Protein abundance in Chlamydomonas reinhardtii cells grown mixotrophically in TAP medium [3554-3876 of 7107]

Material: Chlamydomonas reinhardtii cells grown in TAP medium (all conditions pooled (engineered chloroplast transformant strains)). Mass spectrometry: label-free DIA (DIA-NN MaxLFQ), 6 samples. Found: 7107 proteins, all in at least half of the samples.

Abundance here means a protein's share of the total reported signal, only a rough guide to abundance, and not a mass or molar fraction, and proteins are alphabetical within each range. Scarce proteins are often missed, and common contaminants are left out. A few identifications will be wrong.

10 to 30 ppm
gene_name	name
CHLREDRAFT_130093	Probable cytosolic iron-sulfur protein assembly protein CIAO1 homolog
CHLRE_01g000300v5	AB hydrolase-1 domain-containing protein
CHLRE_01g003050v5	Exocyst complex component Sec8
CHLRE_01g004550v5	SAM domain-containing protein
CHLRE_01g005950v5	FAD-binding FR-type domain-containing protein
CHLRE_01g009300v5	WW domain-containing protein
CHLRE_01g009800v5	Uncharacterized protein
CHLRE_01g011250v5	Uncharacterized protein
CHLRE_01g014700v5	Flagellar associated protein
CHLRE_01g015550v5	HpcH/HpaI aldolase/citrate lyase domain-containing protein
CHLRE_01g016500v5	Methyl-accepting transducer domain-containing protein
CHLRE_01g017100v5	Phospholipid/glycerol acyltransferase domain-containing protein
CHLRE_01g017500v5	SBDS
CHLRE_01g021650v5	Uncharacterized protein
CHLRE_01g024950v5	Uncharacterized protein
CHLRE_01g031500v5	Laccase
CHLRE_01g032400v5	Aspartyl/asparaginy/proline hydroxylase domain-containing protein
CHLRE_01g034150v5	Cation/H+ exchanger domain-containing protein
CHLRE_01g035850v5	COP-II coat subunit
CHLRE_01g036400v5	Uncharacterized protein
CHLRE_01g040200v5	non-specific serine/threonine protein kinase
CHLRE_01g040300v5	catechol O-methyltransferase
CHLRE_01g040350v5	DNA mismatch repair proteins mutS family domain-containing protein
CHLRE_01g053288v5	RNA 3'-terminal-phosphate cyclase (ATP)
CHLRE_01g061442v5	Elongin-C
CHLRE_02g074900v5	C2 domain-containing protein
CHLRE_02g083065v5	Aminopeptidase P N-terminal domain-containing protein
CHLRE_02g083300v5	Uncharacterized protein
CHLRE_02g085650v5	TatD related DNase
CHLRE_02g091750v5	CBM20 domain-containing protein
CHLRE_02g092500v5	Upf1 domain-containing protein
CHLRE_02g092800v5	Uncharacterized protein
CHLRE_02g094650v5	Uncharacterized protein
CHLRE_02g095081v5	Uncharacterized protein
CHLRE_02g095114v5	Uncharacterized protein
CHLRE_02g095200v5	ABC transporter domain-containing protein
CHLRE_02g096350v5	FAD dependent oxidoreductase domain-containing protein
CHLRE_02g098100v5	RING-type domain-containing protein
CHLRE_02g102100v5	Methyltransferase domain-containing protein
CHLRE_02g103050v5	Uncharacterized protein
CHLRE_02g107550v5	Uncharacterized protein
CHLRE_02g108100v5	Peptidase M28 domain-containing protein
CHLRE_02g109400v5	EIPR1-like beta-propeller domain-containing protein
CHLRE_02g110400v5	Uncharacterized protein
CHLRE_02g113600v5	Aurora kinase
CHLRE_02g117950v5	Uncharacterized protein
CHLRE_02g140900v5	Uncharacterized protein
CHLRE_02g141506v5	Exportin-T
CHLRE_02g141706v5	Era-type G domain-containing protein
CHLRE_02g142186v5	Uncharacterized protein
CHLRE_02g146200v5	RRM domain-containing protein
CHLRE_02g147650v5	Mannose-6-phosphate isomerase
CHLRE_02g147800v5	CRAL-TRIO domain-containing protein
CHLRE_03g145607v5	Trafficking protein particle complex subunit
CHLRE_03g145907v5	Putative tRNA (cytidine(32)/guanosine(34)-2'-O)-methyltransferase
CHLRE_03g145947v5	RAP domain-containing protein
CHLRE_03g150251v5	Pherophorin domain-containing protein
CHLRE_03g153450v5	Flagellar associated protein
CHLRE_03g153900v5	FAD-binding domain-containing protein
CHLRE_03g164250v5	Protein kinase domain-containing protein
CHLRE_03g164950v5	RRM domain-containing protein
CHLRE_03g167150v5	Flavin-containing monooxygenase
CHLRE_03g167550v5	Centrosomal protein of 290kDa coiled-coil region domain-containing protein
CHLRE_03g172650v5	Epsilon tubulin
CHLRE_03g175000v5	Exosome complex component RRP45
CHLRE_03g177950v5	Uncharacterized protein
CHLRE_03g178300v5	Pre-mRNA-splicing factor 38
CHLRE_03g181400v5	aminodeoxychorismate synthase
CHLRE_03g182100v5	Inositol-1,3,4-trisphosphate 5/6-kinase
CHLRE_03g185650v5	Cilia- and flagella-associated protein 251
CHLRE_03g188750v5	ATP-dependent RNA helicase
CHLRE_03g190800v5	dTMP kinase
CHLRE_03g191450v5	Uncharacterized protein
CHLRE_03g191900v5	Ubiquitin-like domain-containing protein
CHLRE_03g193250v5	2'-phosphotransferase
CHLRE_03g200543v5	Mitochondrial carrier protein
CHLRE_03g202250v5	DNA polymerase delta subunit 3
CHLRE_04g213905v5	RRM domain-containing protein
CHLRE_04g214650v5	1,3-beta-glucan synthase
CHLRE_04g215250v5	Flagellar associated protein
CHLRE_04g216150v5	Flagellar associated protein
CHLRE_04g217750v5	Uncharacterized protein
CHLRE_04g221000v5	protein-S-isoprenylcysteine alpha-carbonyl methylesterase
CHLRE_04g225750v5	IMP-specific 5'-nucleotidase 1
CHLRE_04g230634v5	Nucleotide-diphospho-sugar transferase domain-containing protein
CHLRE_04g231516v5	BTB domain-containing protein
CHLRE_05g234100v5	Cytochrome P450
CHLRE_05g236100v5	Uncharacterized protein
CHLRE_05g239800v5	Sulfatase N-terminal domain-containing protein
CHLRE_05g248000v5	Uncharacterized protein
CHLRE_06g249900v5	adenylate kinase
CHLRE_06g251951v5	Uncharacterized protein
CHLRE_06g256300v5	Protein phosphatase
CHLRE_06g256420v5	Cyclin-like domain-containing protein
CHLRE_06g256750v5	Acyl-[acyl-carrier-protein] hydrolase
CHLRE_06g258226v5	Glycoside hydrolase family 42 N-terminal domain-containing protein
CHLRE_06g261550v5	Uncharacterized protein
CHLRE_06g262850v5	Uncharacterized protein
CHLRE_06g266900v5	Uncharacterized protein
CHLRE_06g268150v5	non-specific serine/threonine protein kinase
CHLRE_06g268450v5	Uncharacterized protein
CHLRE_06g270750v5	Uncharacterized protein
CHLRE_06g275300v5	NFACT RNA-binding domain-containing protein
CHLRE_06g277450v5	Flagellar associated protein
CHLRE_06g278094v5	EGF-like domain-containing protein
CHLRE_06g278097v5	Uncharacterized protein
CHLRE_06g278257v5	Uncharacterized protein
CHLRE_06g278259v5	FIST C-domain domain-containing protein
CHLRE_06g280300v5	HECT-type E3 ubiquitin transferase
CHLRE_06g281150v5	Uncharacterized protein
CHLRE_06g286400v5	COX assembly mitochondrial protein
CHLRE_06g288500v5	Nucleotide-diphospho-sugar transferase domain-containing protein
CHLRE_06g289950v5	Uncharacterized protein
CHLRE_06g292650v5	Serine/threonine-protein phosphatase 1 regulatory subunit 10
CHLRE_06g293700v5	Large ribosomal subunit protein bL12 C-terminal domain-containing protein
CHLRE_06g296500v5	Uncharacterized protein
CHLRE_06g297550v5	Transcription initiation factor TFIID subunit 8
CHLRE_06g306650v5	Peptidase M48 domain-containing protein
CHLRE_07g318551v5	Guanylate cyclase domain-containing protein
CHLRE_07g319000v5	SH3 domain-containing protein
CHLRE_07g319320v5	Tryptophan synthase beta chain-like PALP domain-containing protein
CHLRE_07g323650v5	Neurochondrin
CHLRE_07g324400v5	Uncharacterized protein
CHLRE_07g327079v5	Flavin reductase like domain-containing protein
CHLRE_07g332800v5	U3 small nucleolar RNA-associated protein 22
CHLRE_07g334200v5	RNA helicase
CHLRE_07g339600v5	LysM domain-containing protein
CHLRE_07g344000v5	Sialate O-acetylesterase domain-containing protein
CHLRE_07g345400v5	Cilia- and flagella-associated protein 70
CHLRE_07g346418v5	SET domain-containing protein
CHLRE_07g347150v5	Uncharacterized protein
CHLRE_07g347600v5	DNA repair protein RecN
CHLRE_07g350750v5	Ubiquinol oxidase
CHLRE_07g354301v5	Rhodanese domain-containing protein
CHLRE_08g358539v5	Activator of Hsp90 ATPase AHSA1-like N-terminal domain-containing protein
CHLRE_08g359850v5	Enkurin domain-containing protein
CHLRE_08g360600v5	ERD4-related membrane protein
CHLRE_08g362100v5	PAS domain-containing protein
CHLRE_08g364050v5	Uncharacterized protein
CHLRE_08g365851v5	Uncharacterized protein
CHLRE_08g366050v5	Nudix hydrolase domain-containing protein
CHLRE_08g370401v5	Cyclin N-terminal domain-containing protein
CHLRE_08g371957v5	Raptor N-terminal CASPase-like domain-containing protein
CHLRE_08g373050v5	Uncharacterized protein
CHLRE_08g373916v5	Xrn1 N-terminal domain-containing protein
CHLRE_08g374000v5	Uncharacterized protein
CHLRE_08g374050v5	DNA polymerase delta small subunit
CHLRE_08g377450v5	Importin N-terminal domain-containing protein
CHLRE_08g380151v5	PHD-type domain-containing protein
CHLRE_08g385400v5	asparaginase
CHLRE_08g385700v5	Gamma-soluble NSF attachment protein
CHLRE_09g386949v5	Uncharacterized protein
CHLRE_09g387763v5	Glycerol-3-phosphate dehydrogenase
CHLRE_09g388850v5	Calcium-transporting ATPase
CHLRE_09g389250v5	Amine oxidase domain-containing protein
CHLRE_09g391652v5	Nucleolar complex protein 2
CHLRE_09g391912v5	Uncharacterized protein
CHLRE_09g393876v5	tRNA/rRNA methyltransferase SpoU type domain-containing protein
CHLRE_09g394658v5	NADP-dependent oxidoreductase domain-containing protein
CHLRE_09g395251v5	Pherophorin domain-containing protein
CHLRE_09g395600v5	Uncharacterized protein
CHLRE_09g395732v5	J domain-containing protein
CHLRE_09g396700v5	Probable acetate kinase
CHLRE_09g397993v5	Flagellar associated protein
CHLRE_09g398252v5	Uncharacterized protein
CHLRE_09g398850v5	FGFR1 oncogene partner (FOP) N-terminal dimerisation domain-containing protein
CHLRE_09g400550v5	Uncharacterized protein
CHLRE_09g401145v5	Endonuclease/exonuclease/phosphatase domain-containing protein
CHLRE_09g408550v5	THIF-type NAD/FAD binding fold domain-containing protein
CHLRE_09g408700v5	WW domain-containing protein
CHLRE_09g413600v5	Uncharacterized protein
CHLRE_10g419500v5	Flagellar associated protein
CHLRE_10g419600v5	Cyclic phosphodiesterase
CHLRE_10g420400v5	Exportin-5 C-terminal domain-containing protein
CHLRE_10g422050v5	RING-type domain-containing protein
CHLRE_10g423400v5	tRNA-dihydrouridine(47) synthase
CHLRE_10g425050v5	Uncharacterized protein
CHLRE_10g425550v5	Rab proteins geranylgeranyltransferase component A
CHLRE_10g428678v5	tRNA uridine 5-carboxymethylaminomethyl modification enzyme C-terminal subdomain domain-containing protein
CHLRE_10g429200v5	SET domain-containing protein
CHLRE_10g431550v5	Enoyl reductase (ER) domain-containing protein
CHLRE_10g432450v5	Uncharacterized protein
CHLRE_10g433150v5	Uncharacterized protein
CHLRE_10g434300v5	methylated diphthine methylhydrolase
CHLRE_10g435200v5	Flagellar associated protein
CHLRE_10g441050v5	Zinc finger PHD-type domain-containing protein
CHLRE_10g441800v5	HTH HARE-type domain-containing protein
CHLRE_10g441850v5	Uncharacterized protein
CHLRE_10g444750v5	Uncharacterized protein
CHLRE_10g448051v5	CRAL-TRIO domain-containing protein
CHLRE_10g448300v5	BAH domain-containing protein
CHLRE_10g458350v5	Chitinase
CHLRE_10g458600v5	Flagellar associated protein
CHLRE_10g464500v5	DSBA-like thioredoxin domain-containing protein
CHLRE_10g465900v5	cyclin-dependent kinase
CHLRE_10g466550v5	BSD domain-containing protein
CHLRE_11g467666v5	Glycosyl transferase CAP10 domain-containing protein
CHLRE_11g467687v5	NmrA-like domain-containing protein
CHLRE_11g467725v5	Uncharacterized protein
CHLRE_11g467757v5	Uncharacterized protein
CHLRE_11g468400v5	Uncharacterized protein
CHLRE_11g475000v5	Intraflagellar transport protein 121
CHLRE_11g477250v5	FAM192A/Fyv6 N-terminal domain-containing protein
CHLRE_11g478650v5	Uncharacterized protein
CHLRE_11g481800v5	CRC domain-containing protein
CHLRE_11g482001v5	Uncharacterized protein
CHLRE_12g492600v5	FAS1 domain-containing protein
CHLRE_12g493700v5	FAD-binding domain-containing protein
CHLRE_12g496150v5	AAA+ ATPase domain-containing protein
CHLRE_12g498050v5	Cleavage and polyadenylation specificity factor
CHLRE_12g498400v5	Uncharacterized protein
CHLRE_12g499450v5	Uncharacterized protein
CHLRE_12g505200v5	DEAD box RNA helicase
CHLRE_12g506650v5	Ribosome control protein 1 domain-containing protein
CHLRE_12g508450v5	MYND-type domain-containing protein
CHLRE_12g509000v5	Mitogen-activated protein kinase
CHLRE_12g516500v5	Cullin family profile domain-containing protein
CHLRE_12g520150v5	RNA helicase
CHLRE_12g521200v5	Replication factor C subunit 1
CHLRE_12g521250v5	Protein phosphatase methylesterase 1
CHLRE_12g522150v5	Flagellar associated protein
CHLRE_12g524200v5	Signal peptidase complex subunit 2
CHLRE_12g525500v5	Gamma-tubulin complex component
CHLRE_12g530950v5	Patatin
CHLRE_12g532000v5	Uncharacterized protein
CHLRE_12g532050v5	RING-type E3 ubiquitin transferase
CHLRE_12g540400v5	Uncharacterized protein
CHLRE_12g542800v5	DNA-directed RNA polymerase subunit beta
CHLRE_12g544400v5	Protein kinase domain-containing protein
CHLRE_12g550152v5	Chromatin assembly factor 1 subunit A dimerization domain-containing protein
CHLRE_12g553050v5	RRM Nup35-type domain-containing protein
CHLRE_12g554850v5	Uncharacterized protein
CHLRE_12g555200v5	Transmembrane protein
CHLRE_12g556750v5	Uncharacterized protein
CHLRE_12g558050v5	Uncharacterized protein
CHLRE_12g559900v5	Uncharacterized protein
CHLRE_12g560800v5	Peptidase M20 dimerisation domain-containing protein
CHLRE_13g565250v5	UspA domain-containing protein
CHLRE_13g568750v5	CUE domain-containing protein
CHLRE_13g573000v5	Uncharacterized protein
CHLRE_13g581850v5	Protein kinase domain-containing protein
CHLRE_13g582250v5	mannosyl-glycoprotein endo-beta-N-acetylglucosaminidase
CHLRE_13g584200v5	Uncharacterized protein
CHLRE_13g588350v5	PI3K/PI4K catalytic domain-containing protein
CHLRE_13g588600v5	Kinesin motor domain-containing protein
CHLRE_13g591951v5	Uncharacterized protein
CHLRE_13g607600v5	FAD synthase
CHLRE_14g608850v5	CSN8/PSMD8/EIF3K domain-containing protein
CHLRE_14g609650v5	CoA-binding domain-containing protein
CHLRE_14g610351v5	Uncharacterized protein
CHLRE_14g612500v5	Protein farnesyltransferase subunit beta
CHLRE_14g612700v5	Flagellar associated protein
CHLRE_14g612750v5	Lebercilin domain-containing protein
CHLRE_14g613150v5	Uncharacterized protein
CHLRE_14g614100v5	Dolichyl-diphosphooligosaccharide--protein glycosyltransferase 48 kDa subunit
CHLRE_14g617050v5	Uncharacterized protein
CHLRE_14g618550v5	SPARK domain-containing protein
CHLRE_14g620300v5	anthranilate synthase
CHLRE_14g621000v5	Crooked neck protein
CHLRE_14g623200v5	Cytosol aminopeptidase domain-containing protein
CHLRE_14g629300v5	USP domain-containing protein
CHLRE_14g631600v5	Pyrroline-5-carboxylate reductase catalytic N-terminal domain-containing protein
CHLRE_14g631701v5	Uncharacterized protein
CHLRE_15g639056v5	SET domain-containing protein
CHLRE_15g640450v5	RAP domain-containing protein
CHLRE_15g641250v5	EF-hand domain-containing protein
CHLRE_16g647500v5	Peptidase M16 C-terminal domain-containing protein
CHLRE_16g652450v5	Uncharacterized protein
CHLRE_16g653300v5	BZIP domain-containing protein
CHLRE_16g653650v5	Uncharacterized protein
CHLRE_16g654300v5	Nucleoside diphosphate kinase 6
CHLRE_16g655900v5	Uncharacterized protein
CHLRE_16g657150v5	Uncharacterized protein
CHLRE_16g658000v5	CobW/HypB/UreG nucleotide-binding domain-containing protein
CHLRE_16g662500v5	SET domain-containing protein
CHLRE_16g662750v5	Globin
CHLRE_16g664850v5	Protein kinase domain-containing protein
CHLRE_16g665600v5	non-specific serine/threonine protein kinase
CHLRE_16g671329v5	J domain-containing protein
CHLRE_16g672100v5	3'-5' exonuclease domain-containing protein
CHLRE_16g674000v5	Uncharacterized protein
CHLRE_16g674250v5	RRM domain-containing protein
CHLRE_16g677850v5	Uncharacterized protein
CHLRE_16g685400v5	Uncharacterized protein
CHLRE_16g686173v5	PPIase cyclophilin-type domain-containing protein
CHLRE_16g687650v5	Uncharacterized protein
CHLRE_16g689650v5	Autophagy-related protein
CHLRE_16g692228v5	Protein kinase domain-containing protein
CHLRE_16g695950v5	Mitochondrial carrier protein
CHLRE_17g697900v5	Uncharacterized protein
CHLRE_17g698650v5	Gamma-glutamyltransferase
CHLRE_17g708250v5	Uncharacterized protein
CHLRE_17g708350v5	Flagellar associated protein
CHLRE_17g709350v5	Uncharacterized protein
CHLRE_17g711900v5	Sulfotransferase
CHLRE_17g716600v5	Uncharacterized protein
CHLRE_17g718750v5	Uncharacterized protein
CHLRE_17g722150v5	3-ketoacyl-CoA synthase
CHLRE_17g723150v5	Endoplasmic reticulum oxidoreductin 1
CHLRE_17g735800v5	TATA element modulatory factor 1 TATA binding domain-containing protein
CHLRE_17g740900v5	Uncharacterized protein
CHLRE_17g741950v5	Bardet-Biedl syndrome 1 N-terminal domain-containing protein
CHLRE_17g747197v5	Arp2/3 complex 34 kDa subunit
CHLRE_17g747447v5	Uncharacterized protein
CHLRE_19g751247v5	ADP-ribosylation factor-like protein 2-binding protein
CHLRE_26g757047v5	Flagellar associated protein
DIC5	FAP133
DRC3	Dynein regulatory complex subunit 3
IFT122	Intraflagellar transport protein 122 homolog
IFT43	Intraflagellar transport protein 43
LC7	Dynein light chain roadblock
LIP1P	Lipoyl synthase, chloroplastic
MIN1	Mini-eyespot
PF20	Flagellar WD repeat-containing protein Pf20
POC16	Centriole proteome protein 16
RFC4p	RFC4p
RPL31	Large ribosomal subunit protein eL31
rps3	Small ribosomal subunit protein uS3c
rps8	Small ribosomal subunit protein uS8c
RSP2	Flagellar radial spoke protein 2
SPL2m	SPL2m
TUBG	Tubulin gamma chain
UTP1p	UTP1p